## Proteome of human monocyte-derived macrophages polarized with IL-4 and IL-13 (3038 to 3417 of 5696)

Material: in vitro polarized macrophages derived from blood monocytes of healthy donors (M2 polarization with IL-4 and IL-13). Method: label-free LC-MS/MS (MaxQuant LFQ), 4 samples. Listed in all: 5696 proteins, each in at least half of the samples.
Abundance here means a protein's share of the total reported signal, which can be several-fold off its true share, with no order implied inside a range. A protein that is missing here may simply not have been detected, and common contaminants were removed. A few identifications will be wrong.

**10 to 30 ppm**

| Gene | Protein |
| --- | --- |
| AACS | Acetoacetyl-CoA synthetase |
| AARS2 | Alanine--tRNA ligase, mitochondrial |
| ABHD11 | sn-1-specific diacylglycerol lipase ABHD11 |
| ACACA | Acetyl-CoA carboxylase 1 |
| ACOT11 | Acyl-coenzyme A thioesterase 11 |
| ADAM17 | Disintegrin and metalloproteinase domain-containing protein 17 |
| ADAP2 | Arf-GAP with dual PH domain-containing protein 2 |
| ADGRE2 | Adhesion G protein-coupled receptor E2 |
| ADPRH | ADP-ribosylhydrolase ARH1 |
| AGA | N(4)-(beta-N-acetylglucosaminyl)-L-asparaginase |
| AGTRAP | Type-1 angiotensin II receptor-associated protein |
| AIDA | Axin interactor, dorsalization-associated protein |
| AKAP9 | A-kinase anchor protein 9 |
| AOAH | Acyloxyacyl hydrolase |
| AP5B1 | AP-5 complex subunit beta-1 |
| AP5M1 | AP-5 complex subunit mu-1 |
| AP5S1 | AP-5 complex subunit sigma-1 |
| ARHGEF18 | Rho guanine nucleotide exchange factor 18 |
| ARID1A | AT-rich interactive domain-containing protein 1A |
| ARMCX3 | Armadillo repeat-containing X-linked protein 3 |
| ATL2 | Atlastin-2 |
| ATM | Serine-protein kinase ATM |
| ATP13A3 | Polyamine-transporting ATPase 13A3 |
| ATP6V0A2 | V-type proton ATPase 116 kDa subunit a 2 |
| ATP6V0D2 | V-type proton ATPase subunit d 2 |
| ATXN10 | Ataxin-10 |
| ATXN2 | Ataxin-2 |
| BABAM1 | BRISC and BRCA1-A complex member 1 |
| BAG3 | BAG family molecular chaperone regulator 3 |
| BAZ1A | Bromodomain adjacent to zinc finger domain protein 1A |
| BCCIP | BRCA2 and CDKN1A-interacting protein |
| BCKDHA | 2-oxoisovalerate dehydrogenase subunit alpha, mitochondrial |
| BDH1 | D-beta-hydroxybutyrate dehydrogenase, mitochondrial |
| BLOC1S2 | Biogenesis of lysosome-related organelles complex 1 subunit 2 |
| BLOC1S4 | Biogenesis of lysosome-related organelles complex 1 subunit 4 |
| BLOC1S5 | Biogenesis of lysosome-related organelles complex 1 subunit 5 |
| BLTP3A | Bridge-like lipid transfer protein family member 3A |
| BORCS7 | BLOC-1-related complex subunit 7 |
| BPHL | Serine hydrolase BPHL |
| BPNT2 | Golgi-resident adenosine 3',5'-bisphosphate 3'-phosphatase |
| BRD4 | Bromodomain-containing protein 4 |
| BTAF1 | TATA-binding protein-associated factor 172 |
| CASP6 | Caspase-6 |
| CBX1 | Chromobox protein homolog 1 |
| CBX5 | Chromobox protein homolog 5 |
| CCDC124 | Coiled-coil domain-containing protein 124 |
| CCDC43 | Coiled-coil domain-containing protein 43 |
| CCDC71L | Coiled-coil domain-containing protein 71L |
| CHMP2B | Charged multivesicular body protein 2b |
| CIAO2B | Cytosolic iron-sulfur assembly component 2B |
| CLEC16A | Protein CLEC16A |
| CLN3 | Battenin |
| CLPP | ATP-dependent Clp protease proteolytic subunit, mitochondrial |
| CLTCL1 | Clathrin heavy chain 2 |
| CNOT9 | CCR4-NOT transcription complex subunit 9 |
| CNPY4 | Protein canopy homolog 4 |
| COG2 | Conserved oligomeric Golgi complex subunit 2 |
| COG3 | Conserved oligomeric Golgi complex subunit 3 |
| COG4 | Conserved oligomeric Golgi complex subunit 4 |
| COG6 | Conserved oligomeric Golgi complex subunit 6 |
| COMMD4 | COMM domain-containing protein 4 |
| COQ9 | Ubiquinone biosynthesis protein COQ9, mitochondrial |
| CPNE2 | Copine-2 |
| CSNK1A1 | Casein kinase I isoform alpha |
| CSTF1 | Cleavage stimulation factor subunit 1 |
| CSTF2 | Cleavage stimulation factor subunit 2 |
| CTBP2 | C-terminal-binding protein 2 |
| CTDP1 | RNA polymerase II subunit A C-terminal domain phosphatase |
| CUL4B | Cullin-4B |
| CUTC | Copper homeostasis protein cutC homolog |
| CUX1 | Protein CASP |
| CXorf38 | Uncharacterized protein CXorf38 |
| CYSTM1 | Cysteine-rich and transmembrane domain-containing protein 1 |
| CYTH4 | Cytohesin-4 |
| DCAF7 | DDB1- and CUL4-associated factor 7 |
| DCTPP1 | dCTP pyrophosphatase 1 |
| DDX3Y | ATP-dependent RNA helicase DDX3Y |
| DHRS1 | Dehydrogenase/reductase SDR family member 1 |
| DHRS7B | Dehydrogenase/reductase SDR family member 7B |
| DHRSX | Polyprenol dehydrogenase |
| DHX16 | Pre-mRNA-splicing factor ATP-dependent RNA helicase DHX16 |
| DHX36 | ATP-dependent DNA/RNA helicase DHX36 |
| DIS3 | Exosome complex exonuclease RRP44 |
| DIS3L2 | DIS3-like exonuclease 2 |
| DLGAP4 | Disks large-associated protein 4 |
| DNAJA3 | DnaJ homolog subfamily A member 3, mitochondrial |
| DNAJB12 | DnaJ homolog subfamily B member 12 |
| DNAJC1 | DnaJ homolog subfamily C member 1 |
| DPP4 | Dipeptidyl peptidase 4 |
| DPYD | Dihydropyrimidine dehydrogenase [NADP(+)] |
| DRG2 | Developmentally-regulated GTP-binding protein 2 |
| DYNC2H1 | Cytoplasmic dynein 2 heavy chain 1 |
| DYNLL2 | Dynein light chain 2, cytoplasmic |
| EEF2K | Eukaryotic elongation factor 2 kinase |
| EHHADH | Peroxisomal bifunctional enzyme |
| EMC3 | ER membrane protein complex subunit 3 |
| EML3 | Echinoderm microtubule-associated protein-like 3 |
| ENY2 | Transcription and mRNA export factor ENY2 |
| EPB41L1 | Band 4.1-like protein 1 |
| ERGIC3 | Endoplasmic reticulum-Golgi intermediate compartment protein 3 |
| EXOC6B | Exocyst complex component 6B |
| EXOSC10 | Exosome complex component 10 |
| FADS1 | Acyl-CoA (8-3)-desaturase |
| FBXL12 | F-box/LRR-repeat protein 12 |
| FBXO6 | F-box only protein 6 |
| FCER2 | Low affinity immunoglobulin epsilon Fc receptor |
| FCGR3A | Low affinity immunoglobulin gamma Fc region receptor III-A |
| FEN1 | Flap endonuclease 1 |
| FMR1 | Fragile X messenger ribonucleoprotein 1 |
| FPGT | Fucose-1-phosphate guanylyltransferase |
| FPR3 | N-formyl peptide receptor 3 |
| FRMD4A | FERM domain-containing protein 4A |
| FUNDC2 | FUN14 domain-containing protein 2 |
| GAB2 | GRB2-associated-binding protein 2 |
| GABARAPL2 | Gamma-aminobutyric acid receptor-associated protein-like 2 |
| GALK2 | N-acetylgalactosamine kinase |
| GALNT6 | Polypeptide N-acetylgalactosaminyltransferase 6 |
| GALT | Galactose-1-phosphate uridylyltransferase |
| GCC1 | GRIP and coiled-coil domain-containing protein 1 |
| GCHFR | GTP cyclohydrolase 1 feedback regulatory protein |
| GDAP2 | Ganglioside-induced differentiation-associated protein 2 |
| GGA3 | ADP-ribosylation factor-binding protein GGA3 |
| GID8 | Glucose-induced degradation protein 8 homolog |
| GNPTAB | N-acetylglucosamine-1-phosphotransferase subunits alpha/beta |
| GPAA1 | GPI-anchor transamidase component GPAA1 |
| GPCPD1 | Glycerophosphocholine phosphodiesterase GPCPD1 |
| GPD1L | Glycerol-3-phosphate dehydrogenase 1-like protein |
| GRAMD1A | Protein Aster-A |
| GRK6 | G protein-coupled receptor kinase 6 |
| GSK3B | Glycogen synthase kinase-3 beta |
| GTF2F1 | General transcription factor IIF subunit 1 |
| GTPBP4 | GTP-binding protein 4 |
| GUSB | Beta-glucuronidase |
| HEATR1 | HEAT repeat-containing protein 1 |
| HLA-DQA1 | HLA class II histocompatibility antigen, DQ alpha 1 chain |
| HOMER3 | Homer protein homolog 3 |
| HPS3 | BLOC-2 complex member HPS3 |
| HPS5 | BLOC-2 complex member HPS5 |
| HPS6 | BLOC-2 complex member HPS6 |
| HSPA13 | Heat shock 70 kDa protein 13 |
| HSPBP1 | Hsp70-binding protein 1 |
| IDUA | Alpha-L-iduronidase |
| IFIH1 | Interferon-induced helicase C domain-containing protein 1 |
| IK | Protein Red |
| IMPACT | Protein IMPACT |
| IPO4 | Importin-4 |
| IPO8 | Importin-8 |
| ISCU | Iron-sulfur cluster assembly enzyme ISCU |
| ITPRID2 | Protein ITPRID2 |
| JPT2 | Jupiter microtubule associated homolog 2 |
| KDM1A | Lysine-specific histone demethylase 1A |
| KPNA2 | Importin subunit alpha-1 |
| LCMT1 | Leucine carboxyl methyltransferase 1 |
| LIMD1 | LIM domain-containing protein 1 |
| LRBA | Lipopolysaccharide-responsive and beige-like anchor protein |
| LRCH3 | DISP complex protein LRCH3 |
| LRMDA | Leucine-rich melanocyte differentiation-associated protein |
| LRRC57 | Leucine-rich repeat-containing protein 57 |
| LSM1 | U6 snRNA-associated Sm-like protein LSm1 |
| LYAR | Cell growth-regulating nucleolar protein |
| MAP1LC3B/MAP1LC3B2/MAP1LC3A | Microtubule-associated protein 1 light chain 3 beta |
| MAPKAPK2 | MAP kinase-activated protein kinase 2 |
| MCFD2 | Multiple coagulation factor deficiency protein 2 |
| MCOLN1 | Mucolipin-1 |
| MEAK7 | MTOR-associated protein MEAK7 |
| MFAP1 | Microfibrillar-associated protein 1 |
| MFF | Mitochondrial fission factor |
| MFSD1 | Lysosomal dipeptide transporter MFSD1 |
| MGAT2 | Alpha-1,6-mannosyl-glycoprotein 2-beta-N-acetylglucosaminyltransferase |
| MICALL1 | MICAL-like protein 1 |
| MIOS | GATOR2 complex protein MIOS |
| MMGT1 | ER membrane protein complex subunit 5 |
| MPEG1 | Macrophage-expressed gene 1 protein |
| MPI | Mannose-6-phosphate isomerase |
| MRPL1 | Large ribosomal subunit protein uL1m |
| MRPL11 | Large ribosomal subunit protein uL11m |
| MRPL14 | Large ribosomal subunit protein uL14m |
| MRPL16 | Large ribosomal subunit protein uL16m |
| MRPL19 | Large ribosomal subunit protein bL19m |
| MRPL24 | Large ribosomal subunit protein uL24m |
| MRPL27 | Large ribosomal subunit protein bL27m |
| MRPL4 | Large ribosomal subunit protein uL4m |
| MRPL43 | Large ribosomal subunit protein mL43 |
| MRPL44 | Large ribosomal subunit protein mL44 |
| MRPL45 | Large ribosomal subunit protein mL45 |
| MRPL47 | Large ribosomal subunit protein uL29m |
| MRPL50 | Large ribosomal subunit protein mL50 |
| MRPS23 | Small ribosomal subunit protein mS23 |
| MRPS25 | Small ribosomal subunit protein mS25 |
| MRPS27 | Small ribosomal subunit protein mS27 |
| MRPS31 | Small ribosomal subunit protein mS31 |
| MRRF | Ribosome-recycling factor, mitochondrial |
| MRTO4 | mRNA turnover protein 4 homolog |
| MT-CO1 | Cytochrome c oxidase subunit 1 |
| MT-ND2 | NADH-ubiquinone oxidoreductase chain 2 |
| MT-ND4 | NADH-ubiquinone oxidoreductase chain 4 |
| MT-ND5 | NADH-ubiquinone oxidoreductase chain 5 |
| MYO1D | Unconventional myosin-Id |
| NAAA | N-acylethanolamine-hydrolyzing acid amidase |
| NAE1 | NEDD8-activating enzyme E1 regulatory subunit |
| NCOA5 | Nuclear receptor coactivator 5 |
| NDUFA4 | Cytochrome c oxidase subunit NDUFA4 |
| NDUFAF4 | NADH dehydrogenase [ubiquinone] 1 alpha subcomplex assembly factor 4 |
| NDUFB7 | NADH dehydrogenase [ubiquinone] 1 beta subcomplex subunit 7 |
| NEK11 | Serine/threonine-protein kinase Nek11 |
| NELFA | Negative elongation factor A |
| NELFB | Negative elongation factor B |
| NIPSNAP1 | Protein NipSnap homolog 1 |
| NLRC4 | NLR family CARD domain-containing protein 4 |
| NMNAT1 | Nicotinamide/nicotinic acid mononucleotide adenylyltransferase 1 |
| NOC2L | Nucleolar complex protein 2 homolog |
| NOC3L | Nucleolar complex protein 3 homolog |
| NOP10 | H/ACA ribonucleoprotein complex subunit 3 |
| NR3C1 | Glucocorticoid receptor |
| NTPCR | Cancer-related nucleoside-triphosphatase |
| NUDCD1 | NudC domain-containing protein 1 |
| NUDT14 | Uridine diphosphate glucose pyrophosphatase NUDT14 |
| NUP37 | Nucleoporin Nup37 |
| NUP43 | Nucleoporin Nup43 |
| NUP50 | Nuclear pore complex protein Nup50 |
| ODR4 | Protein odr-4 homolog |
| OGFRL1 | Opioid growth factor receptor-like protein 1 |
| OSTM1 | Osteopetrosis-associated transmembrane protein 1 |
| PCNP | PEST proteolytic signal-containing nuclear protein |
| PDCD11 | Protein RRP5 homolog |
| PDCD4 | Programmed cell death protein 4 |
| PDE4DIP | Myomegalin |
| PEF1 | Peflin |
| PELP1 | Proline-, glutamic acid- and leucine-rich protein 1 |
| PEX19/DCAF8 | Peroxisomal biogenesis factor 19 |
| PFDN4 | Prefoldin subunit 4 |
| PFKFB2 | 6-phosphofructo-2-kinase/fructose-2,6-bisphosphatase 2 |
| PFKFB3 | 6-phosphofructo-2-kinase/fructose-2,6-bisphosphatase 3 |
| PHKB | Phosphorylase b kinase regulatory subunit beta |
| PHYKPL | 5-phosphohydroxy-L-lysine phospho-lyase |
| PIK3R5 | Phosphoinositide 3-kinase regulatory subunit 5 |
| PILRA | Paired immunoglobulin-like type 2 receptor alpha |
| PIN4 | Peptidyl-prolyl cis-trans isomerase NIMA-interacting 4 |
| PLAU | Urokinase-type plasminogen activator |
| PLEKHM2 | Pleckstrin homology domain-containing family M member 2 |
| POGLUT3 | Protein O-glucosyltransferase 3 |
| POLR2C | DNA-directed RNA polymerase II subunit RPB3 |
| POLR2H | DNA-directed RNA polymerases I, II, and III subunit RPABC3 |
| POLR2I | DNA-directed RNA polymerase II subunit RPB9 |
| PPID | Peptidyl-prolyl cis-trans isomerase D |
| PPIG | Peptidyl-prolyl cis-trans isomerase G |
| PPIL4 | Peptidyl-prolyl cis-trans isomerase-like 4 |
| PPME1 | Protein phosphatase methylesterase 1 |
| PPP1R10 | Serine/threonine-protein phosphatase 1 regulatory subunit 10 |
| PPP2R5E | Serine/threonine-protein phosphatase 2A 56 kDa regulatory subunit epsilon isoform |
| PPP4R1 | Serine/threonine-protein phosphatase 4 regulatory subunit 1 |
| PPP6R2 | Serine/threonine-protein phosphatase 6 regulatory subunit 2 |
| PRKAB1 | 5'-AMP-activated protein kinase subunit beta-1 |
| PRKCA | Protein kinase C alpha type |
| PRNP | Major prion protein |
| PRPF31 | U4/U6 small nuclear ribonucleoprotein Prp31 |
| PRRC2A | Protein PRRC2A |
| PSIP1 | PC4 and SFRS1-interacting protein |
| PTCD3 | Small ribosomal subunit protein mS39 |
| PTGFRN | Prostaglandin F2 receptor negative regulator |
| RAB20 | Ras-related protein Rab-20 |
| RAB23 | Ras-related protein Rab-23 |
| RAB29 | Ras-related protein Rab-7L1 |
| RAB39A | Ras-related protein Rab-39A |
| RANBP9 | Ran-binding protein 9 |
| RASA1 | Ras GTPase-activating protein 1 |
| RBM27 | RNA-binding protein 27 |
| RBMS1 | RNA-binding motif, single-stranded-interacting protein 1 |
| RDH14 | Retinol dehydrogenase 14 |
| REEP4 | Receptor expression-enhancing protein 4 |
| REPS1 | RalBP1-associated Eps domain-containing protein 1 |
| RIMOC1 | RAB7A-interacting MON1-CCZ1 complex subunit 1 |
| RNF14 | E3 ubiquitin-protein ligase RNF14 |
| RNMT | mRNA cap guanine-N(7) methyltransferase |
| RPAP3 | RNA polymerase II-associated protein 3 |
| RTF1 | RNA polymerase-associated protein RTF1 homolog |
| RWDD1 | RWD domain-containing protein 1 |
| SAFB2 | Scaffold attachment factor B2 |
| SAMD9 | Sterile alpha motif domain-containing protein 9 |
| SAMD9L | Sterile alpha motif domain-containing protein 9-like |
| SARS2 | Serine--tRNA ligase, mitochondrial |
| SCAMP4 | Secretory carrier-associated membrane protein 4 |
| SCLY | Selenocysteine lyase |
| SCRN1 | Secernin-1 |
| SDS | L-serine dehydratase/L-threonine deaminase |
| SELENOH | Selenoprotein H |
| SELENOO | Protein adenylyltransferase SelO, mitochondrial |
| SEPTIN10 | Septin-10 |
| SFXN5 | Sideroflexin-5 |
| SHC1 | SHC-transforming protein 1 |
| SHFL | Shiftless antiviral inhibitor of ribosomal frameshifting protein |
| SHOC2 | Leucine-rich repeat protein SHOC-2 |
| SIAE | Sialate O-acetylesterase |
| SIDT2 | SID1 transmembrane family member 2 |
| SLAIN2 | SLAIN motif-containing protein 2 |
| SLAMF1 | Signaling lymphocytic activation molecule |
| SLC1A5 | Neutral amino acid transporter B(0) |
| SLC25A40 | Mitochondrial glutathione transporter SLC25A40 |
| SLC26A11 | Sodium-independent sulfate anion transporter |
| SLC2A6 | Solute carrier family 2, facilitated glucose transporter member 6 |
| SLC38A7 | Sodium-coupled neutral amino acid transporter 7 |
| SLC39A7 | Zinc transporter SLC39A7 |
| SLC39A8 | Metal cation symporter ZIP8 |
| SLC43A2 | Large neutral amino acids transporter small subunit 4 |
| SLC4A1AP | Kanadaptin |
| SLC4A7 | Sodium bicarbonate cotransporter 3 |
| SLC7A5 | Large neutral amino acids transporter small subunit 1 |
| SLFN5 | Schlafen family member 5 |
| SMAP | Small acidic protein |
| SMARCC1 | SWI/SNF complex subunit SMARCC1 |
| SNF8 | Vacuolar-sorting protein SNF8 |
| SNRPB2 | U2 small nuclear ribonucleoprotein B'' |
| SPTLC2 | Serine palmitoyltransferase 2 |
| SRXN1 | Sulfiredoxin-1 |
| STAG2 | Cohesin subunit SA-2 |
| STEAP3 | Metalloreductase STEAP3 |
| STRIP1 | Striatin-interacting protein 1 |
| STX18 | Syntaxin-18 |
| SYNE3 | Nesprin-3 |
| SYVN1 | E3 ubiquitin-protein ligase synoviolin |
| TANGO2 | Transport and Golgi organization protein 2 homolog |
| TANK | TRAF family member-associated NF-kappa-B activator |
| TAPBPL | Tapasin-related protein |
| TAX1BP3 | Tax1-binding protein 3 |
| TBC1D10B | TBC1 domain family member 10B |
| TELO2 | Telomere length regulation protein TEL2 homolog |
| TGFBRAP1 | Transforming growth factor-beta receptor-associated protein 1 |
| THOC2 | THO complex subunit 2 |
| THOC3 | THO complex subunit 3 |
| THUMPD1 | THUMP domain-containing protein 1 |
| THYN1 | Thymocyte nuclear protein 1 |
| TIMM8B | Mitochondrial import inner membrane translocase subunit Tim8 B |
| TIMP1 | Metalloproteinase inhibitor 1 |
| TJP2 | Tight junction protein 2 |
| TMA7B/TMA7 | Translation machinery-associated protein 7B |
| TMED1 | Transmembrane emp24 domain-containing protein 1 |
| TMEM106B | Transmembrane protein 106B |
| TMEM63B | Mechanosensitive cation channel TMEM63B |
| TMEM70 | Transmembrane protein 70, mitochondrial |
| TMEM87B | Transmembrane protein 87B |
| TMF1 | TATA element modulatory factor |
| TMX4 | Thioredoxin-related transmembrane protein 4 |
| TNKS1BP1 | 182 kDa tankyrase-1-binding protein |
| TOM1L2 | TOM1-like protein 2 |
| TOMM20 | Mitochondrial import receptor subunit TOM20 homolog |
| TOMM34 | Mitochondrial import receptor subunit TOM34 |
| TOMM5 | Mitochondrial import receptor subunit TOM5 homolog |
| TP53RK | EKC/KEOPS complex subunit TP53RK |
| TPCN1 | Two pore channel protein 1 |
| TPK1 | Thiamine pyrophosphokinase 1 |
| TPRG1L | Tumor protein p63-regulated gene 1-like protein |
| TRAPPC13 | Trafficking protein particle complex subunit 13 |
| TRIM26 | Tripartite motif-containing protein 26 |
| TRIM38 | E3 ubiquitin-protein ligase TRIM38 |
| TRIP4 | Activating signal cointegrator 1 |
| TRNT1 | CCA tRNA nucleotidyltransferase 1, mitochondrial |
| TSC2 | Tuberin |
| TSC22D4 | TSC22 domain family protein 4 |
| UBE3B | Ubiquitin-protein ligase E3B |
| UEVLD | Ubiquitin-conjugating enzyme E2 variant 3 |
| VAV3 | Guanine nucleotide exchange factor VAV3 |
| VIPAS39 | Spermatogenesis-defective protein 39 homolog |
| VPS37A | Vacuolar protein sorting-associated protein 37A |
| VPS8 | Vacuolar protein sorting-associated protein 8 homolog |
| WDFY2 | WD repeat and FYVE domain-containing protein 2 |
| WDR12 | Ribosome biogenesis protein WDR12 |
| WDR18 | WD repeat-containing protein 18 |
| WDR48 | WD repeat-containing protein 48 |
| WDR77 | Methylosome protein WDR77 |
| XRN1 | 5'-3' exoribonuclease 1 |
| YLPM1 | YLP motif-containing protein 1 |
| YTHDC1 | YTH domain-containing protein 1 |
| YY1/YY2 | Transcriptional repressor protein YY1 |
| ZC3H14 | Zinc finger CCCH domain-containing protein 14 |
| ZCCHC8 | Zinc finger CCHC domain-containing protein 8 |
| ZEB2 | Zinc finger E-box-binding homeobox 2 |
| ZFR | Zinc finger RNA-binding protein |
| ZNF326 | DBIRD complex subunit ZNF326 |
| ZNF638 | Zinc finger protein 638 |
| ZW10 | Centromere/kinetochore protein zw10 homolog |